ddn-1, Protein containing ALS2cr12 (ALS2CR12) signature in Caenorhabditis elegans [Q95Q93]

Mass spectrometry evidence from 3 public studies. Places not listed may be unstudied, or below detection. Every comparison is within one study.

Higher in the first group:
- day 6 vs day 0, wild type — insoluble protein aggregates from Caenorhabditis elegans — quantified only in wt D6 (n=3)
- ufd-3 mutant vs wild type — whole Caenorhabditis elegans worms — quantified only in ufd-3 mutant (n=3)

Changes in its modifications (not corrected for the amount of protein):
- K392 ubiquitination (diGly remnant on lysine) (Q95Q93): rpn-6 RNAi vs empty-vector RNAi — whole day-5 adult Caenorhabditis elegans worms — 4.2× higher (n=3)